**SAUSA300_0828 5-nucleotidase family protein, Staphylococcus aureus**

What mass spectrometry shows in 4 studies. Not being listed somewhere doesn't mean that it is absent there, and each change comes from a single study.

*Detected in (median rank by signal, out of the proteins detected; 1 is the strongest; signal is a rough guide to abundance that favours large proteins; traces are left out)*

cultured cells; rank 1100 of 1900 (3 studies, 890 to 1300)

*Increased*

Staphylococcus aureus JE2 (MRSA) cultures grown on agar; growth on bovine serum vs growth on BHI: 1.9x (n=5)
Staphylococcus aureus JE2 (MRSA) cultures grown on agar; growth in milk vs growth on BHI: 1.7x (n=5)